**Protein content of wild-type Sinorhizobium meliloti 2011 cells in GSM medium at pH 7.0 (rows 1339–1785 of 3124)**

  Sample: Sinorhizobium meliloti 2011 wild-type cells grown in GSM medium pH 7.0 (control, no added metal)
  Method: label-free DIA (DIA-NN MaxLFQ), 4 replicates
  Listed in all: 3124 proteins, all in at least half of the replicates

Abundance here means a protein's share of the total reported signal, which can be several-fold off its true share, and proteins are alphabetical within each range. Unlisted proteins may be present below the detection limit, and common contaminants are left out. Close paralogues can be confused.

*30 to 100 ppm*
gene name,description
aatB,Aspartate aminotransferase
acpS,Holo-[acyl-carrier-protein] synthase
acsA3,Probable acetyl-CoA synthetase
aglA,Probable alpha-glucosidase
aglG,Alpha-glucoside transport system permease protein AglG
aglR,HTH-type transcriptional regulator AglR
agpB,AgpB
allA1,Ureidoglycolate lyase 1
alr,Alanine racemase
amtB,Ammonium transporter
araB,"ABC transporter, ATP-binding protein"
araF,Dihydroxy-acid dehydratase
aspC,Aspartate aminotransferase
atsA,Arylsulfatase
bcp,Thioredoxin peroxidase
birA,biotin--[biotin carboxyl-carrier protein] ligase
bkdAa,2-oxoisovalerate dehydrogenase subunit alpha
bkdB,Dihydrolipoamide acetyltransferase component of pyruvate dehydrogenase complex
cheW2,Probable chemotaxis protein
choV,"Choline ABC transporter, ATP-binding component"
chvG,Sensor protein ChvG
coaE,Dephospho-CoA kinase
cobA,uroporphyrinogen-III C-methyltransferase
cobI,Probable precorrin-2 C20-methyltransferase
cobK,Probable precorrin-6X reductase
cobM,Probable precorrin-4 C11-methyltransferase
cobN,Probable Aerobic cobaltochelatase CobN subunit
cobQ,Cobyric acid synthase
corA2,Probable magnesium and cobalt transport transmembrane protein
cpaF1,Pilus assembly protein
cyaG2,Adenylate cyclase protein
cyaJ,Adenylate/guanylate cyclase transmembrane protein
cysH,Adenosine 5'-phosphosulfate reductase
cysP1,"ABC-type sulfate transport system, periplasmic component"
dapA2,Dihydrodipicolinate synthase protein
ddhB,"CDP-glucose 4,6-dehydratase protein"
deaD,ATP-dependent RNA helicase
dnaE1,DNA-directed DNA polymerase
dnaG,DNA primase
dppB1,"Amino acid or peptide ABC transporter, permease component"
dppC1,"Amino acid or peptide ABC transporter, permease component"
dppD2,Dipeptide transport ATP-binding ABC transporter
dusA,tRNA-dihydrouridine(20/20a) synthase
edd,Phosphogluconate dehydratase
ehuB,Cystine-binding periplasmic protein
exoP,Succinoglycan biosynthesis transport protein ExoP
exoW,Succinoglycan biosynthesis protein ExoW
exsG,Blue-light-activated histidine kinase
fadA,Acetyl-CoA acyltransferase
fdsB,NAD-dependent formate dehydrogenase beta subunit
fdx,"Probable ferredoxin, 2FE-2S FdII electron transport iron-sulfur protein"
feuQ,histidine kinase
fhs,Formate--tetrahydrofolate ligase
flaC,Flagellin C
flaD,Flagellin D
flgE,Flagellar hook protein FlgE
flgK,Flagellar hook-associated protein 1
folB,"7,8-dihydroneopterin aldolase"
folE,GTP cyclohydrolase 1
frcR,"Transcriptional regulator, ROK family"
ftsA,Cell division protein FtsA
ftsY,Signal recognition particle receptor FtsY
gabD2,Succinate-semialdehyde dehydrogenase (NAD(P)+) protein
glcE,Probable glycolate oxidase subunit
glgA1,Glycogen synthase 1
glgX1,Probable glycogen debranching enzyme
glyA2,Serine hydroxymethyltransferase 2
gmk,Guanylate kinase
groES5,Co-chaperonin GroES 5
hemF,Oxygen-dependent coproporphyrinogen-III oxidase
hemK1,Release factor glutamine methyltransferase
hisC3,Histidinol-phosphate aminotransferase 3
hisI,Phosphoribosyl-AMP cyclohydrolase
hmuU,Hemin transport system permease transmembrane protein
hsdR,Type I restriction enzyme endonuclease subunit
hslV,ATP-dependent protease subunit HslV
hutG,Formiminoglutamase protein
iolC,Sugar kinase
ispG,4-hydroxy-3-methylbut-2-en-1-yl diphosphate synthase (flavodoxin)
kdsB2,Probable 3-deoxy-manno-octulosonate cytidylyltransferase (CMP KDO transferase) protein
kduI2,4-deoxy-L-threo-5-hexosulose-uronate ketol-isomerase 2
kpsF3,Arabinose 5-phosphate isomerase
leuA2,(R)-citramalate synthase
lppB,Lipoprotein
lpsB,Lipopolysaccharide core biosynthesis mannosyltransferase LpsB
lpsE,Lipopolysaccharide core biosynthesis glycosyltransferase LpsE
lpxA,Acyl-[acyl-carrier-protein]--UDP-N-acetylglucosamine O-acyltransferase
lpxXL,LpxXL C28-acyltransferase
mnmA,tRNA-specific 2-thiouridylase MnmA
moaD,"Probable molybdopterin MPT converting factor, subunit 1 protein"
moaE,Molybdopterin synthase catalytic subunit
moeB,"Probable molybdenum cofactor synthesis protein 3 (Molybdopterin synthase sulfurylase, MPT synthase sulfurylase)"
mtlK,Probable mannitol 2-dehydrogenase
murF,UDP-N-acetylmuramoyl-tripeptide--D-alanyl-D-alanine ligase
nnrE,Bifunctional NAD(P)H-hydrate repair enzyme
nnrR,NnrR transcriptional regulator
nrdR,Transcriptional repressor NrdR
ntrY,histidine kinase
nuoD1,NADH-quinone oxidoreductase subunit D 1
nuoF1,NADH-quinone oxidoreductase subunit F 1
nuoI1,NADH-quinone oxidoreductase subunit I 1
nuoL,Probable NADH dehydrogenase I chain L transmembrane protein
ordL,Probable oxidoreductase OrdL
paaX,"Regulator of phenylacetic acid degradation, ArsR family protein"
pbp,peptidoglycan glycosyltransferase
pcbD,Putative pterin-4-alpha-carbinolamine dehydratase
pccA,propionyl-CoA carboxylase
pdxA,4-hydroxythreonine-4-phosphate dehydrogenase
pdxH,Pyridoxine/pyridoxamine 5'-phosphate oxidase
pdxK,pyridoxal kinase
pfs,MTA/SAH nucleosidase P46 includes: 5'-methylthioadenosine nucleosidase and S-adenosylhomocysteine nucleosidase
phoB,Phosphate regulon transcriptional regulatory protein PhoB
pldB,Probable lysophospholipase L2 protein
plsY,Glycerol-3-phosphate acyltransferase
potG,Spermidine/putrescine import ATP-binding protein PotA
ppk,Polyphosphate kinase
pqqC,Pyrroloquinoline-quinone synthase
prmA,Ribosomal protein L11 methyltransferase
prsD,Type I secretion system ATP-binding protein PrsD
prsE,Type I secretion system membrane fusion protein PrsE
pth,Peptidyl-tRNA hydrolase
purK,N5-carboxyaminoimidazole ribonucleotide synthase
puuB,Gamma-glutamylputrescine oxidoreductase
R00001,"Putative pyruvate, phosphate dikinase regulatory protein"
R00002,7-methyl-GTP pyrophosphatase
R00106,Probable phosphoketolase 1
R00612,UPF0262 protein R00612
R00917,UPF0301 protein R00917
R01000,Uncharacterized SufE-like protein R01000
R01398,UPF0229 protein R01398
R01522,Deoxyguanosinetriphosphate triphosphohydrolase-like protein
R02095,Uncharacterized protein R02095
R03301,Probable sugar-binding periplasmic protein
RA0936,Uncharacterized protein RA0936
radA,DNA repair protein RadA
RB0260,Trans-3-hydroxy-L-proline dehydratase
RB0906,UPF0337 protein RB0906
RB1166,5-hydroxyisourate hydrolase 2
recN,DNA repair protein RecN
redA,"Membrane-anchored protein, slightly similar to UDP-N-acetylglucosamine-N-acetylmuramyl-(Pentapeptide) pyrophosphoryl-undecaprenol N-acetylglucosamine transferase"
relA,GTP pyrophosphokinase rsh
repA1,Probable replication protein A
repB2,RepB2 replication protein
rhlE2,ATP-dependent RNA helicase protein
rlmJ,Ribosomal RNA large subunit methyltransferase J
rlpA,Endolytic peptidoglycan transglycosylase RlpA
rmlC,"dTDP-4-dehydrorhamnose 3,5-epimerase"
rnc,Ribonuclease 3
rpoE2,RNA polymerase sigma factor
rsfS,Ribosomal silencing factor RsfS
ruvB,Holliday junction branch migration complex subunit RuvB
slyX,Protein SlyX homolog
SMa0064,Dehydratase/enolase
SMa0067,"ABC transporter, periplasmic solute-binding protein"
SMa0078,"Transcriptional regulator, LacI family"
SMa0097,"Transcriptional regulator, LysR family"
SMa0101,Amidohydrolase
SMa0116,DnaJ/CbpA-type protein
SMa0191,Activator of Hsp90 ATPase homologue 1-like C-terminal domain-containing protein
SMa0273,"ABC transporter, periplasmic solute-binding protein"
SMa0275,DJ-1/PfpI domain-containing protein
SMa0312,SnoaL-like domain-containing protein
SMa0353,"Transcriptional regulator, LysR family"
SMa0412,EthD domain-containing protein
SMa0466,"ABC transporter, periplasmic solute-binding protein"
SMa0506,"ABC transporter, periplasmic solute-binding protein"
SMa0548,Plasmid stabilization protein
SMa0592,Type II toxin-antitoxin system HipA family toxin
SMa0594,Helix-turn-helix domain-containing protein
SMa0943,Arylsulfatase
SMa1057,Metallo-beta-lactamase domain-containing protein
SMa1082,Spy/CpxP family protein refolding chaperone
SMa1158,UspA domain-containing protein
SMa1231,UspA domain-containing protein
SMa1347,Dehydrogenase
SMa1353,Isomerase
SMa1379,"ABC transporter, periplasmic solute-binding protein"
SMa1654,"Transcriptional regulator, GntR family"
SMa1686,Two-component response regulator
SMa1696,histidine kinase
SMa1697,Transcriptional regulator
SMa1740,Siderophore-interacting protein
SMa1833,Dehydrogenase
SMa1961,Polyhydroxybutyrate depolymerase
SMa2075,"ABC transporter, periplasmic solute-binding protein"
SMa2077,Oxidoreductase
SMa2107,"Transcriptional regulator, LysR family"
SMa2213,"Aldehyde dehydrogenase, NAD(P)-dependent"
SMa2327,histidine kinase
SMa2385,ABC transporter ATP-binding protein
SMa5034,ChrR-like cupin domain-containing protein
SMc00026,Conserved hypothetical transmembrane protein
SMc00028,Hypothetical transmembrane protein
SMc00030,DUF5666 domain-containing protein
SMc00073,Thiol:disulfide interchange protein DsbD N-terminal domain-containing protein
SMc00074,Diguanylate cyclase/phosphodiesterase
SMc00128,Hypothetical transmembrane protein
SMc00150,Membrane protein
SMc00167,Conserved hypothetical signal peptide protein
SMc00191,HPt domain-containing protein
SMc00194,DUF922 domain-containing protein
SMc00240,HlyC/CorC family transporter
SMc00262,3-ketoacyl-CoA thiolase
SMc00287,Probable NADH-ubiquinone oxidoreductase
SMc00288,Hypothetical signal peptide protein
SMc00302,MIP18 family-like domain-containing protein
SMc00361,AB hydrolase-1 domain-containing protein
SMc00505,Alpha/beta hydrolase
SMc00510,DUF2259 domain-containing protein
SMc00512,Peptidase T4
SMc00525,Hypothetical transmembrane protein
SMc00583,"Hypothetical, transmembrane protein"
SMc00584,Lipopolysaccharide export system permease protein LptF
SMc00589,N-acetyltransferase domain-containing protein
SMc00603,"Oxidoreductase, short chain dehydrogenase/reductase family"
SMc00610,Hydrolase
SMc00651,DUF1134 domain-containing protein
SMc00655,Flagellar export protein FliJ
SMc00675,"Aminotransferase, class III"
SMc00680,NADP-dependent alcohol dehydrogenase
SMc00698,"Transcription regulator, BolA/YrbA family"
SMc00702,Hypothetical signal peptide protein
SMc00705,Conserved hypothetical signal peptide protein
SMc00722,Hypothetical transmembrane protein
SMc00731,Corrinoid adenosyltransferase
SMc00733,Probable short chain dehydrogenase
SMc00742,BioF2-like acetyltransferase domain-containing protein
SMc00778,Oxidoreductase
SMc00783,Hypothetical transmembrane protein
SMc00800,Hypothetical transmembrane protein
SMc00814,Hypothetical signal peptide protein
SMc00820,Transcriptional regulator
SMc00911,Rhodanese domain-containing protein
SMc00930,Hypothetical transmembrane protein
SMc00969,Histone deacetylase domain-containing protein
SMc00976,Enoyl-CoA hydratase
SMc00977,Acyl-CoA dehydrogenase
SMc00979,Lectin-like protein BA14k
SMc00991,Spermidine/putrescine ABC transporter
SMc01003,PNPLA domain-containing protein
SMc01014,HpcH/HpaI aldolase/citrate lyase domain-containing protein
SMc01047,Probable branched-chain-amino-acid aminotransferase
SMc01051,NTP pyrophosphohydrolase MazG putative catalytic core domain-containing protein
SMc01054,DUF2849 domain-containing protein
SMc01118,Peptidase
SMc01120,UspA domain-containing protein
SMc01135,Protease IV transmembrane protein
SMc01158,Uncharacterized protein
SMc01159,FAD/NAD(P)-binding domain-containing protein
SMc01190,"DNA polymerase III, delta' subunit"
SMc01193,TatD family deoxyribonuclease
SMc01204,Probable short-chain dehydrogenase
SMc01213,Hypothetical transmembrane protein
SMc01327,tRNA/rRNA methyltransferase
SMc01340,Aminotransferase
SMc01347,DUF2155 domain-containing protein
SMc01348,NADH:ubiquinone oxidoreductase subunit NDUFA12
SMc01405,NmrA-like domain-containing protein
SMc01418,Hypothetical signal peptide protein
SMc01427,Transcriptional regulator
SMc01439,CASTOR ACT domain-containing protein
SMc01542,Uncharacterized protein
SMc01558,SnoaL-like domain-containing protein
SMc01595,histidine kinase
SMc01600,N-formylglutamate amidohydrolase
SMc01652,"Putrescine and agmatine ABC transporter, periplasmic solute-binding component"
SMc01754,Multicopper oxidase signal peptide
SMc01782,Ubiquinol-cytochrome c chaperone domain-containing protein
SMc01794,Polysaccharide export system periplasmic transmembrane protein
SMc01797,Acetyltransferase
SMc01806,Enoyl CoA hydratase
SMc01810,(S)-ureidoglycine aminohydrolase cupin domain-containing protein
SMc01819,Transcription regulator TetR family
SMc01823,"Uracil and uridine ABC transporter, ATP-binding component"
SMc01827,"Uracil and uridine ABC transporter, ATP-binding component"
SMc01828,Multidrug resistance protein
SMc01849,Probable beta-lactamase
SMc01961,VOC domain-containing protein
SMc01977,Sugar-binding periplasmic protein
SMc02025,Periplasmic dipeptide transport protein
SMc02114,Hydrolase
SMc02175,cAMP-binding protein-catabolite gene activator
SMc02203,Uncharacterized protein
SMc02223,Transcriptional regulator
SMc02226,Activator of Hsp90 ATPase homologue 1-like C-terminal domain-containing protein
SMc02234,Hypothetical transmembrane protein
SMc02246,DUF952 domain-containing protein
SMc02340,Transcription regulator GntR family
SMc02352,Glutamine synthetase
SMc02376,Heat shock protein
SMc02383,Hypothetical transmembrane protein
SMc02384,Glycosyltransferase transmembrane protein
SMc02412,Isochorismatase-like domain-containing protein
SMc02415,"Allantoin ABC transporter, periplasmic solute-binding component"
SMc02432,Hypothetical transmembrane protein
SMc02478,Cell division protein ZapE
SMc02550,CENP-V/GFA domain-containing protein
SMc02600,Hypothetical transmembrane protein
SMc02620,HTH-type transcriptional regulator
SMc02632,HD domain-containing protein
SMc02682,TetR family transcriptional regulator
SMc02700,tRNA-nucleotidyltransferase/poly(A) polymerase
SMc02706,Conserved hypothetical transmembrane protein
SMc02734,Uncharacterized protein
SMc02758,Nucleotidyl transferase
SMc02787,Hypothetical transmembrane protein
SMc02819,Ribonuclease
SMc02832,"Taurine, valine, isoleucine and leucine ABC transporter, periplasmic solute-binding component"
SMc02836,"ABC transporter, ATP-binding and permease components"
SMc02844,Probable transcriptional regulator
SMc02845,Resistance protein
SMc03023,DUF1217 domain-containing protein
SMc03106,Hypothetical transmembrane protein
SMc03132,Oxidoreductase
SMc03140,Transcription regulator GntR family
SMc03143,Class I SAM-dependent methyltransferase
SMc03151,N-acetyltransferase domain-containing protein
SMc03162,Hypothetical transmembrane protein
SMc03168,Multidrug resistance efflux system
SMc03169,Transcription regulator TetR family
SMc03170,Transcription regulator AraC family
SMc03265,D-amino acid dehydrogenase
SMc03774,Acetyltransferase
SMc03800,YbaK/aminoacyl-tRNA synthetase-associated domain-containing protein
SMc03813,Periplasmic binding ABC transporter
SMc03819,Cyclic nucleotide-binding domain-containing protein
SMc03840,Acetyltransferase
SMc03844,DUF2794 domain-containing protein
SMc03867,Thiamin pyrophosphokinase thiamin-binding domain-containing protein
SMc03890,Transcription regulator DeoR family
SMc03894,Amino-acid ABC transporter ATP-binding protein
SMc03901,Uncharacterized protein
SMc03929,Zinc-type alcohol dehydrogenase transmembrane protein
SMc03984,PhzF family phenazine biosynthesis protein
SMc03988,DUF1192 domain-containing protein
SMc03993,Hypothetical transmembrane protein
SMc04008,SMc04008-like domain-containing protein
SMc04037,"Amino acid or peptide ABC transporter, periplasmic solute-binding component"
SMc04044,Single domain response regulator
SMc04054,VOC domain-containing protein
SMc04089,Heparinase
SMc04117,Conserved hypothetical transmembrane protein
SMc04149,Flavin-containing monooxygenase family protein / FMO family protein
SMc04167,Cation transporter
SMc04168,Metal/formaldehyde-sensitive transcriptional repressor
SMc04175,Hypothetical transmembrane protein
SMc04185,Glycosyltransferase
SMc04198,Phage-related repressor protein C
SMc04219,ATP-binding ABC transporter
SMc04222,DUF1778 domain-containing protein
SMc04228,Probable acyl-CoA hydrolase
SMc04241,Probable ferripyochelin binding protein
SMc04247,Beta-xylosidase
SMc04293,Peptide-binding periplasmic ABC transporter
SMc04312,Type II toxin-antitoxin system ParD family antitoxin
SMc04326,Aminotransferase
SMc04348,"Transcription regulator, TetR family"
SMc04407,MFS-type transport protein
SMc04439,ABC-transporter ATP-binding protein
SMc04882,Transcription regulator LysR family
smoE,"C6 polyol ABC transporter, periplasmic solute-binding component"
smoK,"C6 polyol ABC transporter, ATP-binding component"
SM_b20022,Dienelactone hydrolase domain-containing protein
SM_b20023,Probable 5-oxoprolinase
SM_b20036,"ABC transporter, periplasmic solute-binding protein"
SM_b20043,Glycosyl transferase
SM_b20148,Probable transcriptional regulator
SM_b20167,Quinoprotein dehydrogenase-associated SoxYZ-like carrier
SM_b20212,DJ-1/PfpI domain-containing protein
SM_b20266,Amino acid ABC transporter ATP-binding protein
SM_b20267,D-amino acid dehydrogenase protein
SM_b20275,3-keto-5-aminohexanoate cleavage protein
SM_b20286,Opine dehydrogenase
SM_b20290,Transcriptional regulator
SM_b20307,Dihydroxyacetone kinase protein
SM_b20312,Probable dihydroxyacetone kinase
SM_b20313,Glycerone kinase
SM_b20337,Transcriptional regulator protein
SM_b20423,Adenosylmethionine-8-amino-7-oxononanoatetransami nase
SM_b20447,Diguanylate cyclase/phosphodiesterase
SM_b20452,STAS domain-containing protein
SM_b20457,Transcriptional regulator TRANSCRIPTION REGULATOR protein
SM_b20466,Probable cellulase
SM_b20476,ABC transporter periplasmic dipeptide-binding protein
SM_b20508,L-arabinose-binding periplasmic protein
SM_b20563,Glycosyltransferase family 92 protein
SM_b20627,Type II toxin-antitoxin system RelE/ParE family toxin
SM_b20628,Uncharacterized protein
SM_b20683,"Transcriptional regulator, LysR family protein"
SM_b20684,Cupin 2 conserved barrel domain-containing protein
SM_b20697,Amino acid degradation protein
SM_b20706,Amino acid uptake ABC transporter periplasmic solute-binding protein
SM_b20712,"ABC transporter, periplasmic solute-binding protein"
SM_b20751,3-hydroxyisobutyrate dehydrogenase
SM_b20752,Enoyl-CoA hydratase protein
SM_b20771,Tricarboxylate transporter
SM_b20773,"Transcriptional regulator, GntR family protein"
SM_b20775,"Hypothetical exported protein, TonB-dependent receptor protein"
SM_b20805,Glycosyltransferase protein
SM_b20813,"ABC transporter, ATP-binding and permease components"
SM_b20838,Calcium-binding protein
SM_b20851,"Transcriptional regulator, sorC family protein"
SM_b20886,Circularly permuted type 2 ATP-grasp protein
SM_b20888,Transglutaminase-like domain-containing protein
SM_b20931,"ABC transporter, periplasmic solute-binding protein"
SM_b21004,YdhG-like domain-containing protein
SM_b21013,VOC domain-containing protein
SM_b21035,HTH cro/C1-type domain-containing protein
SM_b21113,L-fuconate dehydratase
SM_b21129,Oxidoreductase protein
SM_b21203,Esteraselipase/thioesterase protein
SM_b21212,Uncharacterized protein
SM_b21221,"ABC transporter, periplasmic solute-binding protein"
SM_b21237,"Enzyme, C-terminal domain similar to sulfotransferase protein"
SM_b21248,Probable pilin glycosylation protein
SM_b21251,"Conserved hypothetical membrane protein, similar to Y1058"
SM_b21254,Metallo-beta-lactamase domain-containing protein
SM_b21256,Probable UDP-glucose/GDP-mannose dehydrogenase
SM_b21263,Mureinpeptideoligopeptide ABC transporter permease protein
SM_b21269,ABC transporter
SM_b21271,Methyltransferase
SM_b21301,Aldehyde dehydrogenase (NAD+)
SM_b21347,Pectin degradation protein
SM_b21429,Iron-chelate-transporting ATPase
SM_b21441,CBS domain-containing protein
SM_b21454,"1,4-alpha-glucan branching enzyme"
SM_b21480,DUF982 domain-containing protein
SM_b21481,CBS domain-containing protein
SM_b21502,Glycosyltransferase protein
SM_b21504,Chitooligosaccharide deacetylase
SM_b21551,DUF6969 domain-containing protein
SM_b21604,Sugar uptake ABC transporter periplasmic solute-binding protein
soxD2,Sarcosine oxidase delta subunit
speB2,Agmatinase
sun2,"Probable Sun protein (FMU protein), (Ribosomal RNA small subunit methyltransferase B, rRNA (Cytosine-C(5)-)-methyltransferase)"
tacA,Sigma-54-dependent transcription regulator
tatA,Tyrosine aminotransferase
tatC,Sec-independent protein translocase protein TatC
tesB,Probable acyl-CoA thioesterase II
thyA,Thymidylate synthase
tlpA,Thiol:disulfide interchange redox-active center transmembrane protein
tlyC,CBS domain-containing protein
trmB,tRNA (guanine-N(7)-)-methyltransferase
ttuD1,Hydroxypyruvate reductase
uxuB,Probable mannitol dehydrogenase
xthA2,Exodeoxyribonuclease III
xthA3,Exodeoxyribonuclease III